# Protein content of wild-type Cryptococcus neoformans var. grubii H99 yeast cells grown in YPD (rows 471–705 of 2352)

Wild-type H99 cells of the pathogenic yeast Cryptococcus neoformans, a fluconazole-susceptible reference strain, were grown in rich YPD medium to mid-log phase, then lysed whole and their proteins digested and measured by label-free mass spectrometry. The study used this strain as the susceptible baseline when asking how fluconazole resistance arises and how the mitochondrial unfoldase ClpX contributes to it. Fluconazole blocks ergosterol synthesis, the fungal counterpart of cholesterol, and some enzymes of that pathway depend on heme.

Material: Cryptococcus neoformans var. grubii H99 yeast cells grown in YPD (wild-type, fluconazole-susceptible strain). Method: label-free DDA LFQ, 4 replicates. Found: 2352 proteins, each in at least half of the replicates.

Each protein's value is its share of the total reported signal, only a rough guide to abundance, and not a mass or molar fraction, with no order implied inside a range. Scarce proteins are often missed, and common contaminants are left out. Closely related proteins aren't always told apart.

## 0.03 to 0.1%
- CNAG_00088 Prohibitin
- CNAG_00772 UV excision repair protein Rad23
- CNAG_00976 Carbamoyl-phosphate synthase, small subunit
- CNAG_01102 Oxidoreductase
- CNAG_01222 SAP domain-containing protein
- CNAG_01413 Nucleolysin TIA-1/TIAR
- CNAG_01475 Sphingolipid C9-methyltransferase
- CNAG_01548 ATP-dependent RNA helicase FAL1
- CNAG_01683 Monosaccharide transporter
- CNAG_01770 MRS7 family protein
- CNAG_01881 Molecular chaperone GrpE
- CNAG_02030 Glyoxal oxidase
- CNAG_02079 Cytoplasmic protein
- CNAG_02367 GTP-binding protein ypt3
- CNAG_02399 Glutathione reductase
- CNAG_02403 NADH dehydrogenase (Ubiquinone) 1 beta subcomplex 9
- CNAG_02434 Copper chaperone
- CNAG_02486 Translation initiation factor 2 subunit 2
- CNAG_02950 Grx4 family monothiol glutaredoxin
- CNAG_02991 Cofilin
- CNAG_03153 Sec14 cytosolic factor, variant
- CNAG_03298 ATP synthase F(0) complex subunit e, mitochondrial
- CNAG_03311 3-hydroxy-3-methylglutaryl coenzyme A synthase
- CNAG_03438 Hexose transporter
- CNAG_03486 Peptidyl-prolyl cis-trans isomerase
- CNAG_03742 Staphylococcal nuclease domain-containing protein 1
- CNAG_03904 26S protease regulatory subunit 6B
- CNAG_04066 Endoribonuclease L-PSP
- CNAG_04168 Histone H1/5
- CNAG_04284 PWWP domain-containing protein
- CNAG_04362 ATP-dependent RNA helicase DBP5
- CNAG_04566 Beta-flanking protein
- CNAG_04687 Stearoyl-CoA desaturase (Delta-9 desaturase)
- CNAG_04884 Large subunit ribosomal protein L44
- CNAG_05197 NADH-ubiquinone oxidoreductase
- CNAG_05661 FACT complex subunit POB3
- CNAG_05828 UDP-N-acetylglucosamine pyrophosphorylase
- CNAG_06012 NADH-cytochrome b5 reductase
- CNAG_06147 Uncharacterized protein
- CNAG_06287 Glutathione peroxidase
- CNAG_06421 Acetolactate synthase, small subunit
- CNAG_06730 CMGC/GSK protein kinase
- CNAG_06767 F-type H-transporting ATPase subunit delta
- CNAG_07502 CTP synthase
- CNAG_07719 26S protease regulatory subunit 7
- URE7 Urease accessory protein 7

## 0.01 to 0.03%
- ADE2 Phosphoribosylaminoimidazole carboxylase
- AFR1 ABC multidrug transporter AFR1
- AOX1 Alternative oxidase, mitochondrial
- CMT2 Copper metallothionein 2
- CNAG_00026 Kynurenine aminotransferase, variant
- CNAG_00046 26S proteasome regulatory subunit N8
- CNAG_00062 26S proteasome regulatory subunit N3
- CNAG_00084 Glutamine-tRNA ligase
- CNAG_00115 Chlorophyll synthesis pathway protein BchC
- CNAG_00130 CAMK/CAMK1/CAMK1-RCK protein kinase
- CNAG_00165 S-methyl-5-thioadenosine phosphorylase
- CNAG_00293 Ras-like protein
- CNAG_00326 J domain-containing protein
- CNAG_00356 Survival factor 1
- CNAG_00407 Glyoxal oxidase
- CNAG_00409 Methyltransf_11 domain-containing protein
- CNAG_00410 RRM domain-containing protein
- CNAG_00482 26S proteasome regulatory subunit N10
- CNAG_00520 CCHC-type domain-containing protein
- CNAG_00560 V-type H-transporting ATPase subunit E
- CNAG_00573 NADH dehydrogenase (Ubiquinone) 1 alpha subcomplex 6
- CNAG_00622 Acetylornithine aminotransferase
- CNAG_00686 Mitochondrial outer membrane protein OM14 C-terminal domain-containing protein
- CNAG_00705 RuvB-like helicase
- CNAG_00743 Imidazole glycerol phosphate synthase hisHF
- CNAG_00858 Uncharacterized protein
- CNAG_00970 Phosphatidate cytidylyltransferase
- CNAG_00977 VHS domain-containing protein
- CNAG_00995 Meiotic recombination-related protein
- CNAG_01035 Proteasome subunit alpha type
- CNAG_01083 26S proteasome regulatory subunit N5
- CNAG_01091 U5 small nuclear ribonucleoprotein component
- CNAG_01111 Eukaryotic translation initiation factor 3 subunit K
- CNAG_01130 C3H1-type domain-containing protein
- CNAG_01144 Replication protein A subunit
- CNAG_01150 Omega-6 fatty acid desaturase (Delta-12 desaturase)
- CNAG_01155 Glycerol kinase
- CNAG_01199 Nuclear pore complex protein Nup62
- CNAG_01253 Mitochondrial import inner membrane translocase subunit TIM10
- CNAG_01323 Ubiquinol-cytochrome c reductase subunit 7
- CNAG_01390 Adenine phosphoribosyltransferase
- CNAG_01402 Actin binding protein
- CNAG_01414 Coatomer subunit delta
- CNAG_01442 Cysteine desulfurase IscS
- CNAG_01470 NADH dehydrogenase (Ubiquinone) flavoprotein 2
- CNAG_01547 WD-repeat protein
- CNAG_01664 CMGC/CDK/CDC2 protein kinase
- CNAG_01686 DJ-1_PfpI domain-containing protein
- CNAG_01696 Chaperone DnaJ
- CNAG_01709 Translation initiation factor 5
- CNAG_01726 FACT complex subunit SPT16
- CNAG_01752 Solute carrier family 25 (Mitochondrial 2-oxodicarboxylate transporter), member 21
- CNAG_01796 Uncharacterized protein
- CNAG_01824 Transmembrane protein
- CNAG_01833 Translation initiation factor 4E
- CNAG_01870 Electron transfer flavoprotein beta subunit
- CNAG_01893 Glutathione S-transferase Gst3
- CNAG_01897 Bromodomain-containing factor 1
- CNAG_01958 Het-c2 protein
- CNAG_01961 MSP domain-containing protein
- CNAG_02084 Farnesyl diphosphate synthase
- CNAG_02094 Arp2/3 complex 34 kDa subunit
- CNAG_02106 Mitochondrial intermembrane space import and assembly protein 40
- CNAG_02110 Peptide alpha-N-acetyltransferase
- CNAG_02140 NADH dehydrogenase [ubiquinone] 1 alpha subcomplex subunit
- CNAG_02148 Ubiquitin-conjugating enzyme E2 35
- CNAG_02189 Alpha-amylase
- CNAG_02202 Adenylyl-sulfate kinase
- CNAG_02222 Phosphopantothenate-cysteine ligase
- CNAG_02230 Phosphoketolase
- CNAG_02237 Cytoskeleton assembly control protein
- CNAG_02239 26S protease regulatory subunit 4
- CNAG_02266 NADH-quinone oxidoreductase subunit B 2
- CNAG_02378 Ribonucloprotein
- CNAG_02503 Glutathione peroxidase
- CNAG_02514 LysM domain-containing protein
- CNAG_02575 RAB small monomeric GTPase
- CNAG_02585 VWFA domain-containing protein
- CNAG_02686 Cystathionine beta-lyase
- CNAG_02692 Nitroreductase
- CNAG_02752 Short-chain dehydrogenase
- CNAG_02825 Argininosuccinate lyase
- CNAG_02833 NADH dehydrogenase (Ubiquinone) 1 beta subcomplex 7
- CNAG_02896 3-hydroxy-3-methylglutaryl coenzyme A synthase
- CNAG_02927 Protein disulfide-isomerase
- CNAG_02936 CCR4-NOT transcription complex subunit 1
- CNAG_02981 Paired amphipathic helix protein Sin3a
- CNAG_03109 Ubiquitin carboxyl-terminal hydrolase
- CNAG_03113 Trehalose synthase
- CNAG_03120 Alpha-1,3-glucan synthase, variant
- CNAG_03146 Alpha-amylase
- CNAG_03323 Histone chaperone domain-containing protein
- CNAG_03345 DIS3-like exonuclease 2
- CNAG_03370 Calcium-binding protein NCS-1
- CNAG_03418 Exportin-1
- CNAG_03435 Ribonucloprotein
- CNAG_03439 Mitochondrial import receptor subunit TOM20
- CNAG_03509 Pyruvate dehydrogenase X component
- CNAG_03598 Ubiquilin
- CNAG_03602 U3 small nucleolar RNA-associated protein 5
- CNAG_03667 Uncharacterized protein
- CNAG_03688 Uncharacterized protein
- CNAG_03769 Phosphotransferase
- CNAG_03814 Small nuclear ribonucleoprotein Sm D2
- CNAG_03819 Sterol 24-C-methyltransferase
- CNAG_03864 ADF-H domain-containing protein
- CNAG_03899 Hypoxia up-regulated 1
- CNAG_03931 Mitochondrial import receptor subunit TOM40
- CNAG_03941 Proteasome subunit alpha type
- CNAG_03974 NmrA domain-containing protein
- CNAG_03985 Glutaredoxin
- CNAG_04001 Proteasome subunit alpha type
- CNAG_04002 BAR domain-containing protein
- CNAG_04032 AFG3 family protein
- CNAG_04071 Proteasome subunit alpha type
- CNAG_04163 Uncharacterized protein
- CNAG_04194 Protein transporter SEC13
- CNAG_04196 Actin-related protein 2
- CNAG_04212 DUF1690 domain-containing protein
- CNAG_04219 Lactoylglutathione lyase, variant
- CNAG_04322 Uncharacterized protein
- CNAG_04401 Alpha-soluble NSF attachment protein
- CNAG_04484 Vesicle tethering protein Uso1/P115-like head domain-containing protein
- CNAG_04651 ER to Golgi transport-related protein
- CNAG_04684 Protein transport protein SEC23
- CNAG_04743 Dolichyl-diphosphooligosaccharide--protein glycosyltransferase subunit WBP1
- CNAG_04749 Ca3427-like PBP 2 domain-containing protein
- CNAG_04801 Uncharacterized protein
- CNAG_04879 Glycogen debranching enzyme
- CNAG_04951 Phospho-2-dehydro-3-deoxyheptonate aldolase
- CNAG_04954 Enhancer of mRNA-decapping protein 4
- CNAG_04962 M protein repeat protein
- CNAG_04990 Glutamate-5-semialdehyde dehydrogenase
- CNAG_05125 Diphosphomevalonate decarboxylase
- CNAG_05134 Ornithine aminotransferase
- CNAG_05140 Methylenetetrahydrofolate reductase
- CNAG_05218 Adenylyl cyclase-associated protein
- CNAG_05348 Cell division control protein 42
- CNAG_05387 Galactose transporter
- CNAG_05596 Nuclear transport factor 2
- CNAG_05602 Multifunctional fusion protein
- CNAG_05696 Ubiquitin-conjugating enzyme E2-16 kDa
- CNAG_05712 6,7-dimethyl-8-ribityllumazine synthase
- CNAG_05745 Cytoplasmic protein
- CNAG_05844 Mitochondrial import inner membrane translocase subunit TIM8
- CNAG_05925 Septin ring protein
- CNAG_05980 Large subunit ribosomal protein L7/L12
- CNAG_06079 Proliferating cell nuclear antigen
- CNAG_06153 26S protease regulatory subunit 6A-B
- CNAG_06168 S-(hydroxymethyl)glutathione dehydrogenase
- CNAG_06170 S-formylglutathione hydrolase
- CNAG_06175 26S proteasome regulatory subunit RPN2
- CNAG_06229 Uncharacterized protein
- CNAG_06274 Uncharacterized protein
- CNAG_06361 26S proteasome regulatory subunit N6
- CNAG_06453 Benzodiazapine receptor
- CNAG_06468 Nucleolar GTP-binding protein 1
- CNAG_06474 RNA-binding protein Musashi
- CNAG_06535 Ribosome biogenesis protein UTP30
- CNAG_06545 Pim1 protein RNA transporter 2
- CNAG_06563 Eukaryotic translation initiation factor 3 subunit F
- CNAG_06594 Oxysterol binding protein
- CNAG_06600 Vesicle-fusing ATPase
- CNAG_06626 Pre-mRNA-splicing factor ATP-dependent RNA helicase DHX15/PRP43
- CNAG_06630 Mitochondrial import inner membrane translocase subunit TIM44
- CNAG_06666 Alpha-1,4 glucan phosphorylase
- CNAG_06679 Anthranilate synthase component I
- CNAG_06723 Succinate dehydrogenase [ubiquinone] cytochrome b small subunit
- CNAG_06764 Short-chain dehydrogenase
- CNAG_06905 Cytoplasmic protein
- CNAG_07032 Peroxiredoxin
- CNAG_07177 NADH dehydrogenase (Ubiquinone) Fe-S protein 3
- CNAG_07322 RanBD1 domain-containing protein
- CNAG_07352 MICOS complex subunit
- CNAG_07359 Atypical/ABC1/ABC1-C protein kinase
- CNAG_07442 Phosphatidylglycerol/phosphatidylinositol transfer protein
- CNAG_07590 V-type proton ATPase subunit C
- CNAG_07598 Importin-alpha export receptor
- CNAG_07805 Insulysin
- CNAG_07908 Aconitate hydratase, mitochondrial
- CNAG_07925 Nucleoprotein TPR
- GET3
- GUA1 GMP synthase [glutamine-hydrolyzing]
- HCR1 Eukaryotic translation initiation factor 3 subunit J
- HOM3 Aspartokinase
- MEF1 Elongation factor G, mitochondrial
- TRP1 Multifunctional tryptophan biosynthesis protein
- VAD1 ATP-dependent RNA helicase VAD1
- VTS1 RNA-binding protein VTS1